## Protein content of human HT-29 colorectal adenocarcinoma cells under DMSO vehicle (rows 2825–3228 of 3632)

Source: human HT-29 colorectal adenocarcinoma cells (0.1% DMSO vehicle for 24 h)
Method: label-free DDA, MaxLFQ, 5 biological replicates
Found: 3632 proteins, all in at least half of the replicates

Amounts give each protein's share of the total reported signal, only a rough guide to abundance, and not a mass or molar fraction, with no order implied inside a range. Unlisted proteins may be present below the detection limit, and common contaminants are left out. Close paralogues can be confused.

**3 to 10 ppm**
Actin-related protein 2/3 complex subunit 1A (A0A1W2PNV4)
Transferrin receptor protein 1 (A8K6Q8)
tRNA N(3)-cytidine methyltransferase (A8K7U3)
Acetoacetyl-CoA synthetase (AACS) [Q86V21]
Alanyl-tRNA editing protein Aarsd1 (AARSD1) [Q9BTE6]
ATP-binding cassette sub-family B member 6 (ABCB6) [Q9NP58]
ATP-binding cassette sub-family F member 3 (ABCF3) [Q9NUQ8]
Monoacylglycerol lipase ABHD6 (ABHD6) [Q9BV23]
Isobutyryl-CoA dehydrogenase, mitochondrial (ACAD8) [Q9UKU7]
Short-chain specific acyl-CoA dehydrogenase, mitochondrial (ACADS) [P16219]
Peroxisomal acyl-coenzyme A oxidase 3 (ACOX3) [O15254]
Acyl-coenzyme A synthetase ACSM3, mitochondrial (ACSM3) [Q53FZ2]
Arf-GAP with dual PH domain-containing protein 1 (ADAP1) [O75689]
Double-stranded RNA-specific adenosine deaminase (ADAR) [P55265]
Alpha-adducin (ADD1) [P35611]
Gamma-adducin (ADD3) [Q9UEY8]
Adipose-secreted signaling protein (ADISSP) [Q9GZN8]
Adenylosuccinate synthetase isozyme 2 (ADSS2) [P30520]
Afadin (AFDN) [P55196]
A-kinase anchor protein 13 (AKAP13) [Q12802]
A-kinase anchor protein 9 (AKAP9) [Q99996]
Retinaldehyde dehydrogenase 3 (ALDH1A3) [P47895]
Methylmalonate-semialdehyde/malonate-semialdehyde dehydrogenase [acylating], mitochondrial (ALDH6A1) [Q02252]
Fructose-bisphosphate aldolase C (ALDOC) [P09972]
Alpha-1,3/1,6-mannosyltransferase ALG2 (ALG2) [Q9H553]
Anoctamin-6 (ANO6) [Q4KMQ2]
AP-1 complex subunit gamma-like 2 (AP1G2) [O75843]
Amyloid beta precursor like protein 2 (APLP2) [Q06481]
Aprataxin (APTX) [Q7Z2E3]
Rho GTPase-activating protein 12 (ARHGAP12) [Q8IWW6]
Rho GTPase-activating protein 35 (ARHGAP35) [Q9NRY4]
Phospholipid-transporting ATPase IF (ATP11B) [Q9Y2G3]
Sarcoplasmic/endoplasmic reticulum calcium ATPase 3 (ATP2A3) [Q93084]
V-type proton ATPase subunit B, brain isoform (ATP6V1B2) [P21281]
V-type proton ATPase subunit E 1 (ATP6V1E1) [P36543]
Copper-transporting ATPase 1 (ATP7A) [Q04656]
Ataxin-2-like protein (ATXN2L) [Q8WWM7]
Methylglutaconyl-CoA hydratase, mitochondrial (AUH) [Q13825]
cDNA, FLJ94229, highly similar to Homo sapiens heterogeneous nuclear ribonucleoprotein L (HNRPL),mRNA (B2R959)
cDNA FLJ52979, highly similar to Homo sapiens hydroxysteroid dehydrogenase like 2 (HSDL2), mRNA (B4DWC7)
ATP-dependent RNA helicase (B4DYZ1)
Basal cell adhesion molecule (BCAM) [P50895]
Bone morphogenetic protein 4 (BMP4) [P12644]
3'(2'),5'-bisphosphate nucleotidase 1 (BPNT1) [O95861]
BUD13 homolog (BUD13) [Q9BRD0]
18S rRNA (guanine-N(7))-methyltransferase (BUD23) [O43709]
Carbonic anhydrase 12 (CA12) [O43570]
Calretinin (CALB2) [P22676]
Calumenin (CALU) [O43852]
Calcium/calmodulin-dependent protein kinase type II subunit beta (CAMK2B) [Q13554]
Histone-arginine methyltransferase CARM1 (CARM1) [Q86X55]
Coiled-coil and C2 domain-containing protein 1A (CC2D1A) [Q6P1N0]
Coiled-coil and C2 domain-containing protein 1B (CC2D1B) [Q5T0F9]
Coiled-coil domain-containing protein 134 (CCDC134) [Q9H6E4]
Coiled-coil domain-containing protein 137 (CCDC137) [Q6PK04]
Cyclin-L1 (CCNL1) [Q9UK58]
CD2 antigen cytoplasmic tail-binding protein 2 (CD2BP2) [O95400]
Cyclin-dependent kinase 2 (CDK2) [P24941]
Chromodomain Y-like protein (CDYL) [Q9Y232]
Charged multivesicular body protein 3 (CHMP3) [Q9Y3E7]
Charged multivesicular body protein 4c (CHMP4C) [Q96CF2]
Calcineurin B homologous protein 1 (CHP1) [Q99653]
Chromatin accessibility complex protein 1 (CHRAC1) [Q9NRG0]
Dual specificity protein kinase CLK1 (CLK1) [P49759]
Metal transporter CNNM3 (CNNM3) [Q8NE01]
Cytochrome c oxidase assembly factor 6 homolog (COA6) [Q5JTJ3]
Collagen alpha-1(XVIII) chain (COL18A1) [P39060]
Catechol O-methyltransferase domain-containing protein 1 (COMTD1) [Q86VU5]
COP9 signalosome complex subunit 2 (COPS2) [P61201]
COP9 signalosome complex subunit 4 (COPS4) [Q9BT78]
Ubiquinone biosynthesis protein COQ4 homolog, mitochondrial (COQ4) [Q9Y3A0]
Ubiquinone biosynthesis protein COQ9, mitochondrial (COQ9) [O75208]
Copine-2 (CPNE2) [Q96FN4]
Tyrosine-protein kinase CSK (CSK) [P41240]
Casein kinase I isoform gamma-2 (CSNK1G2) [P78368]
Cleavage stimulation factor subunit 3 (CSTF3) [Q12996]
C-terminal-binding protein 1 (CTBP1) [Q13363]
Cathepsin B (CTSB) [P07858]
Cullin-4B (CUL4B) [Q13620]
Protein CUSTOS (CUSTOS) [Q96C57]
Spliceosome-associated protein CWC27 homolog (CWC27) [Q6UX04]
Cytochrome P450 20A1 (CYP20A1) [Q6UW02]
Death domain-associated protein 6 (DAXX) [Q9UER7]
Lariat debranching enzyme (DBR1) [Q9UK59]
Protein DDI1 homolog 2 (DDI2) [Q5TDH0]
Probable ATP-dependent RNA helicase DDX41 (DDX41) [Q9UJV9]
Probable ATP-dependent RNA helicase DDX56 (DDX56) [Q9NY93]
Peroxisomal 2,4-dienoyl-CoA reductase [(3E)-enoyl-CoA-producing] (DECR2) [Q9NUI1]
Density-regulated protein (DENR) [O43583]
ATP-dependent RNA helicase DHX29 (DHX29) [Q7Z478]
ATP-dependent RNA helicase DHX33 (DHX33) [Q9H6R0]
ATP-dependent RNA helicase DHX8 (DHX8) [Q14562]
Protein diaphanous homolog 1 (DIAPH1) [O60610]
Disks large homolog 1 (DLG1) [Q12959]
Disks large homolog 3 (DLG3) [Q92796]
DnaJ homolog subfamily C member 25 (DNAJC25) [Q9H1X3]
Protein DPCD (DPCD) [Q9BVM2]
Probable C-mannosyltransferase DPY19L4 (DPY19L4) [Q7Z388]
Protein Dr1 (DR1) [Q01658]
Developmentally-regulated GTP-binding protein 2 (DRG2) [P55039]
D-aminoacyl-tRNA deacylase 1 (DTD1) [Q8TEA8]
Dual specificity protein phosphatase 3 (DUSP3) [P51452]
Proteasome adapter and scaffold protein ECM29 (ECPAS) [Q5VYK3]
EH domain-binding protein 1 (EHBP1) [Q8NDI1]
Protein argonaute-3 (EIF2C3) [A8KA05]
Eukaryotic translation initiation factor 3 subunit M (EIF3M) [Q7L2H7]
Elongin-C (ELOC) [Q15369]
Histone acetyltransferase p300 (EP300) [Q09472]
Ephrin type-B receptor 4 (EPHB4) [P54760]
Exosome complex component MTR3 (EXOSC6) [Q5RKV6]
Protein FAM107B (FAM107B) [Q9H098]
Protein FAM177A1 (FAM177A1) [Q8N128]
Glycosaminoglycan xylosylkinase (FAM20B) [O75063]
Protein FAM210A (FAM210A) [Q96ND0]
Protein FAM241B (FAM241B) [Q96D05]
Protein FAM98B (FAM98B) [Q52LJ0]
Phenylalanine--tRNA ligase, mitochondrial (FARS2) [O95363]
FAST kinase domain-containing protein 5, mitochondrial (FASTKD5) [Q7L8L6]
Choline/ethanolamine transporter FLVCR1 (FLVCR1) [Q9Y5Y0]
FAD-dependent oxidoreductase domain-containing protein 1 (FOXRED1) [Q96CU9]
40S small subunit processome assembly factor 1 (FSAF1) [Q8NDD1]
Ferritin heavy chain (FTH1) [P02794]
Ferritin light chain (FTL) [P02792]
Gamma-aminobutyric acid receptor-associated protein-like 2 (GABARAPL2) [P60520]
Cyclin-G-associated kinase (GAK) [O14976]
Glutamyl-tRNA(Gln) amidotransferase subunit B, mitochondrial (GATB) [O75879]
Lysophospholipase D GDPD1 (GDPD1) [Q8N9F7]
Gem-associated protein 5 (GEMIN5) [Q8TEQ6]
Glial fibrillary acidic protein (GFAP) [K7EPI4]
GH3 domain-containing protein (GHDC) [Q8N2G8]
GRB10-interacting GYF protein 2 (GIGYF2) [Q6Y7W6]
Beta-galactosidase (GLB1) [P16278]
Glia maturation factor beta (GMFB) [P60983]
Mannose-1-phosphate guanylyltransferase catalytic subunit beta (GMPPB) [Q9Y5P6]
Nucleolar GTP-binding protein 2 (GNL2) [Q13823]
N-acetylglucosamine-6-sulfatase (GNS) [P15586]
Glycerol-3-phosphate acyltransferase 3 (GPAT3) [Q53EU6]
G-patch domain and KOW motifs-containing protein (GPKOW) [Q92917]
COP9 signalosome complex subunit 1 (GPS1) [Q13098]
Glutathione peroxidase 1 (GPX1) [P07203]
Beta-adrenergic receptor kinase 1 (GRK2) [P25098]
Progranulin (GRN) [P28799]
Guanylate kinase (GUK1) [Q16774]
2-hydroxyacyl-CoA lyase 1 (HACL1) [Q9UJ83]
Hepatoma-derived growth factor-related protein 2 (HDGFL2) [Q7Z4V5]
Protein HID1 (HID1) [Q8IV36]
Protein HIRA (HIRA) [P54198]
Abasic site processing protein HMCES (HMCES) [Q96FZ2]
High mobility group protein 20A (HMG20A) [Q9NP66]
3-hydroxy-3-methylglutaryl-coenzyme A reductase (HMGCR) [P04035]
Hydroxymethylglutaryl-CoA synthase, cytoplasmic (HMGCS1) [Q01581]
Hepatocyte nuclear factor 1-beta (HNF1B) [P35680]
Hippocalcin-like protein 1 (HPCAL1) [P37235]
(3R)-3-hydroxyacyl-CoA dehydrogenase (HSD17B8) [Q92506]
Heat shock 70 kDa protein 4L (HSPA4L) [O95757]
Hsp70-binding protein 1 (HSPBP1) [Q9NZL4]
17S U2 SnRNP complex component HTATSF1 (HTATSF1) [O43719]
Huntingtin (HTT) [P42858]
Cation-independent mannose-6-phosphate receptor (IGF2R) [P11717]
Integrator complex subunit 1 (INTS1) [Q8N201]
Ras GTPase-activating-like protein IQGAP2 (IQGAP2) [Q13576]
Ras GTPase-activating-like protein IQGAP3 (IQGAP3) [Q86VI3]
Iron-sulfur cluster assembly enzyme ISCU (ISCU) [Q9H1K1]
Pre-mRNA-splicing factor ISY1 homolog (ISY1) [Q9ULR0]
Bifunctional arginine demethylase and lysyl-hydroxylase JMJD6 (JMJD6) [Q6NYC1]
Lysine-specific histone demethylase 1A (KDM1A) [O60341]
Uncharacterized protein KIAA2013 (KIAA2013) [Q8IYS2]
Kinetochore-associated protein 1 (KNTC1) [P50748]
Importin subunit alpha-5 (KPNA1) [P52294]
Keratinocyte-associated protein 3 (KRTCAP3) [Q53RY4]
Laminin subunit alpha-5 (LAMA5) [O15230]
Leukocyte receptor cluster member 9 (LENG9) [Q96B70]
Galectin-8 (LGALS8) [O00214]
Lck-interacting transmembrane adapter 1 (LIME1) [Q9H400]
Low-density lipoprotein receptor-related protein 10 (LRP10) [Q7Z4F1]
Leucine-rich repeat-containing protein 1 (LRRC1) [Q9BTT6]
Volume-regulated anion channel subunit LRRC8A (LRRC8A) [Q8IWT6]
U6 snRNA-associated Sm-like protein LSm4 (LSM4) [Q9Y4Z0]
U6 snRNA-associated Sm-like protein LSm6 (LSM6) [P62312]
Putative RNA-binding protein Luc7-like 1 (LUC7L) [Q9NQ29]
Latexin (LXN) [Q9BS40]
MAP kinase-activating death domain protein (MADD) [Q8WXG6]
Dual specificity mitogen-activated protein kinase kinase 3 (MAP2K3) [P46734]
Mitogen-activated protein kinase 13 (MAPK13) [O15264]
E3 ubiquitin-protein ligase MARCHF6 (MARCHF6) [O60337]
Muscleblind-like protein 1 (MBNL1) [Q9NR56]
Chromatin modification-related protein MEAF6 (MEAF6) [Q9HAF1]
Mediator of RNA polymerase II transcription subunit 23 (MED23) [Q9ULK4]
Protein MEMO1 (MEMO1) [Q9Y316]
tRNA (guanine-N(7)-)-methyltransferase (METTL1) [Q9UBP6]
Microfibrillar-associated protein 1 (MFAP1) [P55081]
Calcium uptake protein 1, mitochondrial (MICU1) [Q9BPX6]
Protein MIX23 (MIX23) [Q4VC31]
3-mercaptopyruvate sulfurtransferase (MPST) [P25325]
Mevalonate kinase (MVK) [Q03426]
c-Myc-binding protein (MYCBP) [Q99417]
MYG1 exonuclease (MYG1) [Q9HB07]
Unconventional myosin-IXb (MYO9B) [Q13459]
N-alpha-acetyltransferase 25, NatB auxiliary subunit (NAA25) [Q14CX7]
N-alpha-acetyltransferase 35, NatC auxiliary subunit (NAA35) [Q5VZE5]
NAD kinase 2, mitochondrial (NADK2) [Q4G0N4]
Glutamine-dependent NAD(+) synthetase (NADSYN1) [Q6IA69]
Nuclear autoantigenic sperm protein (NASP) [P49321]
Probable N-acetyltransferase 14 (NAT14) [Q8WUY8]
ATP-dependent (S)-NAD(P)H-hydrate dehydratase (NAXD) [Q8IW45]
Next to BRCA1 gene 1 protein (NBR1) [Q14596]
Condensin complex subunit 1 (NCAPD2) [Q15021]
Nuclear cap-binding protein subunit 3 (NCBP3) [Q53F19]
E3 ubiquitin-protein ligase NEDD4-like (NEDD4L) [Q96PU5]
Serine/threonine-protein kinase Nek7 (NEK7) [Q8TDX7]
Negative elongation factor E (NELFE) [P18615]
Nucleolus and neural progenitor protein (NEPRO) [Q6NW34]
Nuclear factor 1 X-type (NFIX) [Q14938]
NHS-like protein 3 (NHSL3) [Q9P206]
NIF3-like protein 1 (NIF3L1) [Q9GZT8]
Neurolysin, mitochondrial (NLN) [Q9BYT8]
60S ribosomal export protein NMD3 (NMD3) [Q96D46]
N-myc-interactor (NMI) [Q13287]
Cytosolic purine 5'-nucleotidase (NT5C2) [P49902]
Cytosolic 5'-nucleotidase 3A (NT5C3A) [Q9H0P0]
5'-nucleotidase (NT5E) [P21589]
Tudor-interacting repair regulator protein (NUDT16L1) [Q9BRJ7]
Nuclear pore complex protein Nup153 (NUP153) [P49790]
Nuclear pore complex protein Nup214 (NUP214) [P35658]
Nucleoporin Nup37 (NUP37) [Q8NFH4]
Nuclear pore complex protein Nup88 (NUP88) [Q99567]
Nuclear transport factor 2 (NUTF2) [P61970]
Inositol polyphosphate 5-phosphatase OCRL (OCRL) [Q01968]
Origin recognition complex subunit 3 (ORC3) [Q9UBD5]
Origin recognition complex subunit 4 (ORC4) [O43929]
Origin recognition complex subunit 5 (ORC5) [O43913]
ORM1-like protein 1 (ORMDL1) [Q9P0S3]
Osteoclast-stimulating factor 1 (OSTF1) [Q92882]
Serine/threonine-protein kinase OSR1 (OXSR1) [O95747]
Protein kinase C and casein kinase substrate in neurons protein 2 (PACSIN2) [Q9UNF0]
Serine/threonine-protein kinase PAK 4 (PAK4) [O96013]
Protein mono-ADP-ribosyltransferase PARP4 (PARP4) [Q9UKK3]
Protein mono-ADP-ribosyltransferase PARP9 (PARP9) [Q8IXQ6]
PRKC apoptosis WT1 regulator protein (PAWR) [Q96IZ0]
Protein-L-isoaspartate(D-aspartate) O-methyltransferase (PCMT1) [P22061]
2',5'-phosphodiesterase 12 (PDE12) [Q6L8Q7]
cGMP-inhibited 3',5'-cyclic phosphodiesterase 3B (PDE3B) [Q13370]
Pyridoxal-dependent decarboxylase domain-containing protein 1 (PDXDC1) [Q6P996]
Protein pelota homolog (PELO) [Q9BRX2]
Peroxisomal membrane protein PEX13 (PEX13) [Q92968]
Peroxisomal membrane protein PEX14 (PEX14) [O75381]
Peroxisomal ATPase PEX6 (PEX6) [Q13608]
Phosphoribosylformylglycinamidine synthase (PFAS) [O15067]
Phosphoglucomutase-1 (PGM1) [P36871]
Phosphopentomutase (PGM2) [Q96G03]
Polyhomeotic-like protein 2 (PHC2) [Q8IXK0]
PHD finger protein 3 (PHF3) [Q92576]
Phosphatidylinositol 4-kinase alpha (PI4KA) [P42356]
Phosphatidylinositol-binding clathrin assembly protein (PICALM) [Q13492]
GPI ethanolamine phosphate transferase 1 (PIGN) [O95427]
Plakophilin-4 (PKP4) [Q99569]
Pleckstrin-2 (PLEK2) [Q9NYT0]
Pleckstrin homology domain-containing family F member 2 (PLEKHF2) [Q9H8W4]
Patatin-like phospholipase domain-containing protein 2 (PNPLA2) [Q96AD5]
Patatin-like phospholipase domain-containing protein 4 (PNPLA4) [P41247]
Patatin-like phospholipase domain-containing protein 6 (PNPLA6) [Q8IY17]
DNA polymerase subunit gamma-1 (POLG) [P54098]
DNA-directed RNA polymerases I and III subunit RPAC1 (POLR1C) [O15160]
DNA-directed RNA polymerase III subunit RPC2 (POLR3B) [Q9NW08]
Nuclear envelope pore membrane protein POM 121C (POM121C) [A8CG34]
Ribonuclease P protein subunit p29 (POP4) [O95707]
Phosphopantothenate--cysteine ligase (PPCS) [Q9HAB8]
Liprin-beta-2 (PPFIBP2) [Q8ND30]
Peptidyl-prolyl cis-trans isomerase H (PPIH) [O43447]
Periplakin (PPL) [O60437]
Mitochondrial ribonuclease P catalytic subunit (PRORP) [O15091]
Phosphoribosyl pyrophosphate synthase-associated protein 1 (PRPSAP1) [Q14558]
Phosphoribosyl pyrophosphate synthase-associated protein 2 (PRPSAP2) [O60256]
26S proteasome non-ATPase regulatory subunit 5 (PSMD5) [Q16401]
26S proteasome non-ATPase regulatory subunit 8 (PSMD8) [P48556]
Proteasome assembly chaperone 3 (PSMG3) [Q9BT73]
Phosphoserine phosphatase (PSPH) [P78330]
Prostaglandin G/H synthase 1 (PTGS1) [P23219]
Inactive tyrosine-protein kinase 7 (PTK7) [Q13308]
Tyrosine-protein phosphatase non-receptor type 1 (PTPN1) [P18031]
Tyrosine-protein phosphatase non-receptor type 2 (PTPN2) [P17706]
tRNA pseudouridine synthase-like 1 (PUSL1) [Q8N0Z8]
Partner of Y14 and mago (PYM1) [Q9BRP8]
Large ribosomal subunit protein uL18 (Q59GX9)
Glutaminyl-peptide cyclotransferase (QPCT) [Q16769]
Ras-related protein Rab-7L1 (RAB29) [O14966]
Rab3 GTPase-activating protein non-catalytic subunit (RAB3GAP2) [Q9H2M9]
Ras-related protein Rab-4A (RAB4A) [P20338]
Ras-related protein Rab-4B (RAB4B) [P61018]
Rac GTPase-activating protein 1 (RACGAP1) [Q9H0H5]
RNA guanine-N7 methyltransferase activating subunit (RAMAC) [Q9BTL3]
Ras-related protein Rap-1A (RAP1A) [P62834]
Retinoblastoma-associated protein (RB1) [P06400]
Recombining binding protein suppressor of hairless (RBPJ) [Q06330]
Receptor expression-enhancing protein 3 (REEP3) [Q6NUK4]
mRNA cap guanine-N(7) methyltransferase (RNMT) [O43148]
RNA polymerase II-associated protein 3 (RPAP3) [Q9H6T3]
Ribose-5-phosphate isomerase (RPIA) [P49247]
Remodeling and spacing factor 1 (RSF1) [Q96T23]
NAD(P)H oxidoreductase RTN4IP1, mitochondrial (RTN4IP1) [Q8WWV3]
Retinoic acid receptor RXR-alpha (RXRA) [P19793]
Spliceosome associated factor 3, U4/U6 recycling protein (SART3) [Q15020]
Protein transport protein Sec24A (SEC24A) [O95486]
Protein transport protein Sec24B (SEC24B) [O95487]
Selenoprotein S (SELENOS) [Q9BQE4]
Septin-10 (SEPTIN10) [Q9P0V9]
Septin-8 (SEPTIN8) [Q92599]
Actin-histidine N-methyltransferase (SETD3) [Q86TU7]
Splicing factor 3B subunit 5 (SF3B5) [Q9BWJ5]
14-3-3 protein sigma (SFN) [P31947]
Phosphatidylcholine:ceramide cholinephosphotransferase 2 (SGMS2) [Q8NHU3]
SH3 domain-containing kinase-binding protein 1 (SH3KBP1) [Q96B97]
Shootin-1 (SHTN1) [A0MZ66]
Single Ig IL-1-related receptor (SIGIRR) [Q6IA17]
Superkiller complex protein 2 (SKIC2) [Q15477]
Solute carrier family 12 member 9 (SLC12A9) [Q9BXP2]
Solute carrier family 25 member 33 (SLC25A33) [Q9BSK2]
Proton-coupled zinc antiporter SLC30A5 (SLC30A5) [Q8TAD4]
Metal cation symporter ZIP14 (SLC39A14) [Q15043]
Mothers against decapentaplegic homolog 2 (SMAD2) [Q15796]
SWI/SNF complex subunit SMARCC1 (SMARCC1) [Q92922]
SWI/SNF-related matrix-associated actin-dependent regulator of chromatin subfamily E member 1 (SMARCE1) [Q969G3]
Structural maintenance of chromosomes protein 2 (SMC2) [O95347]
Survival of motor neuron-related-splicing factor 30 (SMNDC1) [O75940]
Spermine synthase (SMS) [P52788]
U4/U6.U5 small nuclear ribonucleoprotein 27 kDa protein (SNRNP27) [Q8WVK2]
Sorting nexin-2 (SNX2) [O60749]
Sorting nexin-3 (SNX3) [O60493]
Sorting nexin-33 (SNX33) [Q8WV41]
Sterol O-acyltransferase 1 (SOAT1) [P35610]
Spindlin-1 (SPIN1) [Q9Y657]
Protein SPT2 homolog (SPTY2D1) [Q68D10]
Helicase SRCAP (SRCAP) [Q6ZRS2]
Spermidine synthase (SRM) [P19623]
Cohesin subunit SA-1 (STAG1) [Q8WVM7]
Signal transducer and activator of transcription 2 (STAT2) [P52630]
Serine/threonine-protein kinase 24 (STK24) [Q9Y6E0]
Receptor for retinol uptake STRA6 (STRA6) [Q9BX79]
Inactive C-alpha-formylglycine-generating enzyme 2 (SUMF2) [Q8NBJ7]
Transcription elongation factor SPT6 (SUPT6H) [Q7KZ85]
Small VCP/p97-interacting protein (SVIP) [Q8NHG7]
SUZ RNA-binding domain-containing (SZRD1) [Q7Z422]
Transcription initiation factor TFIID subunit 1 (TAF1) [P21675]
Transcription initiation factor TFIID subunit 2 (TAF2) [Q6P1X5]
Phosphatidate cytidylyltransferase, mitochondrial (TAMM41) [Q96BW9]
Telomeric repeat-binding factor 2 (TERF2) [Q15554]
Testis-expressed protein 264 (TEX264) [Q9Y6I9]
Threonine synthase-like 1 (THNSL1) [Q8IYQ7]
Fructose-2,6-bisphosphatase TIGAR (TIGAR) [Q9NQ88]
Mitochondrial import inner membrane translocase subunit Tim8 A (TIMM8A) [O60220]
Transmembrane protein 128 (TMEM128) [Q5BJH2]
Transmembrane protein 168 (TMEM168) [Q9H0V1]
Transmembrane protein 65 (TMEM65) [Q6PI78]
Thiol S-methyltransferase TMT1A (TMT1A) [Q9H8H3]
Transportin-3 (TNPO3) [Q9Y5L0]
Tensin-3 (TNS3) [Q68CZ2]
Two pore channel protein 2 (TPCN2) [Q8NHX9]
Tropomyosin alpha-1 chain (TPM1) [P09493]
Tripeptidyl-peptidase 2 (TPP2) [P29144]
TNF receptor-associated factor 2 (TRAF2) [Q12933]
Tripartite motif-containing protein 14 (TRIM14) [Q14142]
Tripartite motif-containing protein 29 (TRIM29) [Q14134]
E3 ubiquitin-protein ligase TRIM41 (TRIM41) [Q8WV44]
E3 ubiquitin-protein ligase TRIM56 (TRIM56) [Q9BRZ2]
Pachytene checkpoint protein 2 homolog (TRIP13) [Q15645]
Mitochondrial tRNA-specific 2-thiouridylase 1 (TRMU) [O75648]
Testis-specific Y-encoded-like protein 1 (TSPYL1) [Q9H0U9]
Gamma-tubulin complex component 3 (TUBGCP3) [Q96CW5]
Golgi apparatus membrane protein TVP23 homolog C (TVP23C) [Q96ET8]
Gamma-taxilin (TXLNG) [Q9NUQ3]
Ubiquitin-associated protein 2-like (UBAP2L) [Q14157]
Ubiquitin-conjugating enzyme E2 K (UBE2K) [P61086]
Ubiquitin-protein ligase E3C (UBE3C) [Q15386]
Ubiquitin-like protein 4A (UBL4A) [P11441]
Ubinuclein-1 (UBN1) [Q9NPG3]
E3 ubiquitin-protein ligase UBR5 (UBR5) [O95071]
Ubiquitin carboxyl-terminal hydrolase isozyme L5 (UCHL5) [Q9Y5K5]
Uridine 5'-monophosphate synthase (UMPS) [P11172]
Ubiquitin carboxyl-terminal hydrolase 3 (USP3) [Q9Y6I4]
Guanine nucleotide exchange factor VAV2 (VAV2) [P52735]
Deubiquitinating protein VCPIP1 (VCPIP1) [Q96JH7]
Spermatogenesis-defective protein 39 homolog (VIPAS39) [Q9H9C1]
Vacuolar protein sorting-associated protein 16 homolog (VPS16) [Q9H269]
Vacuolar protein sorting-associated protein 45 (VPS45) [Q9NRW7]
Vacuolar protein sorting-associated protein 4A (VPS4A) [Q9UN37]
Vacuolar protein sorting-associated protein 72 homolog (VPS72) [Q15906]
Serine/threonine-protein kinase VRK3 (VRK3) [Q8IV63]
Vacuolar protein sorting-associated protein VTA1 homolog (VTA1) [Q9NP79]
Vesicle transport through interaction with t-SNAREs homolog 1B (VTI1B) [Q9UEU0]
WASH complex subunit 2A (WASHC2A) [Q641Q2]
WD repeat domain phosphoinositide-interacting protein 3 (WDR45B) [Q5MNZ6]
WD repeat-containing protein 76 (WDR76) [Q9H967]
WAS/WASL-interacting protein family member 2 (WIPF2) [Q8TF74]
Exportin-7 (XPO7) [Q9UIA9]
YTH domain-containing family protein 3 (YTHDF3) [Q7Z739]
Zinc finger CCCH domain-containing protein 13 (ZC3H13) [Q5T200]
Zinc finger CCHC domain-containing protein 17 (ZCCHC17) [Q9NP64]
Palmitoyltransferase ZDHHC5 (ZDHHC5) [Q9C0B5]
Zinc finger protein 62 homolog (ZFP62) [Q8NB50]
E3 ubiquitin-protein ligase ZFP91 (ZFP91) [Q96JP5]
Zinc finger protein 668 (ZNF668) [Q96K58]
NFX1-type zinc finger-containing protein 1 (ZNFX1) [Q9P2E3]
Box C/D snoRNA protein 1 (ZNHIT6) [Q9NWK9]
Zyxin (ZYX) [Q15942]